CRB 12S seed storage protein CRB in Arabidopsis thaliana

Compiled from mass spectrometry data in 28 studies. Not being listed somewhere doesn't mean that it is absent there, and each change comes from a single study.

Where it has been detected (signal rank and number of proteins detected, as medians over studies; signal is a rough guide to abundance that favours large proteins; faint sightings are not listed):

seed; rank 3 of 1400 (3 studies, 2 to 5)
dry seed; rank 31 of 2800 (1 study)
seedling; rank 360 of 3800 (11 studies, middle half 17 to 1400)
whole plant; rank 1100 of 6500 (3 studies, 120 to 3800)
shoot; rank 2400 of 6100 (2 studies, 640 to 4100)
root; rank 3300 of 7300 (2 studies, 1300 to 5300)

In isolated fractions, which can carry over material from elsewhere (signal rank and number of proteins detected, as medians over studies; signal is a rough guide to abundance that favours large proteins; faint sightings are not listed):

seed, polysomes; rank 11 of 5300 (1 study)
germinating seed, heat-stable proteome; rank 4 of 490 (1 study)
seed, monosomes; rank 22 of 6300 (1 study)
seed, heat-stable proteome; rank 5 of 250 (1 study)
seedling, heat-stable proteome; rank 15 of 650 (1 study)
leaf, ammonium sulfate fraction; rank 100 of 1300 (1 study)
hypocotyl, cytosol; rank 460 of 2900 (1 study)

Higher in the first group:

chromatin-enriched fraction of 5-day-old etiolated Arabidopsis thaliana Col-0 seedling shoots; low phosphate with jasmonic acid vs control medium: 9.4x (n=3)
seeds of Arabidopsis thaliana accession Cvi-0 vs seeds of Arabidopsis thaliana accession Col-0; Cvi-0 vs Col-0, imbibed seeds, monosomal fraction: 4.1x (n=3)
seeds of Arabidopsis thaliana accession Cvi-0 vs seeds of Arabidopsis thaliana accession Col-0; Cvi-0 vs Col-0, imbibed seeds, polysomal fraction: 3.2x (n=3)
seedlings of Arabidopsis thaliana Col-0; 150 mM NaCl for 2 days vs untreated, in Col-0: 6.4x (n=3)
rof1 rof2 double mutant Arabidopsis thaliana seedlings vs wild-type Arabidopsis thaliana seedlings; rof1 rof2 double mutant vs wild type, both at 22 °C: 4x (n=3)

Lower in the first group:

seeds of Arabidopsis thaliana Col-0; 48 h vs 26 h after imbibition: 2.8x (n=3)
seeds of Arabidopsis thaliana Col-0; 72 h vs 48 h after imbibition: 3.4x (n=3)
whole seedlings of Arabidopsis thaliana Col-0 grown 3 days in the dark; 24 h white light vs 0 h (etiolated): 3.3x (n=3)
whole seedlings of Arabidopsis thaliana Col-0 grown 3 days in the dark; 72 h white light vs 0 h (etiolated): 4.1x (n=3)
3-day-old Arabidopsis thaliana seedlings; heterozygous uS10c deletion vs wild type: 3.4x (n=3)

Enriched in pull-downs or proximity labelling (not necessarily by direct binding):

streptavidin pull-downs from biotin-treated Arabidopsis thaliana seedlings expressing TurboID fusions; RSB-TurboID pull-down vs YFP-TurboID control: 2.3x (n=3)
streptavidin bead pull-downs of nucleoplasmic extracts from aerial parts of 14-day-old Arabidopsis thaliana Col-0 plants; pri-miR159a stem-loop RNA pull-down vs empty beads: 6.4x (n=4)